# IDH2 Isocitrate dehydrogenase, Equus caballus

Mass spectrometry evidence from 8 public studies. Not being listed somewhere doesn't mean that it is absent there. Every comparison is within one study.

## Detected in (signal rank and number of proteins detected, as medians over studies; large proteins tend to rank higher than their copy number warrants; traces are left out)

* right ventricle | #20 of 4600 (1 study)
* left ventricle | #18 of 3600 (2 studies, 12 to 24)
* right atrium | #30 of 3900 (2 studies, 21 to 39)
* left atrium | #29 of 3100 (3 studies, 22 to 39)
* yolk sac fluid | #93 of 660 (1 study)
* myofibroblasts | #470 of 3200 (1 study)
* endometrium | #420 of 2000 (1 study)
* articular cartilage | #1100 of 3000 (1 study)
* superficial digital flexor tendon | #1900 of 4600 (1 study)
* common digital extensor tendon | #1700 of 3800 (1 study)
* deep digital flexor tendon | #1900 of 3900 (1 study)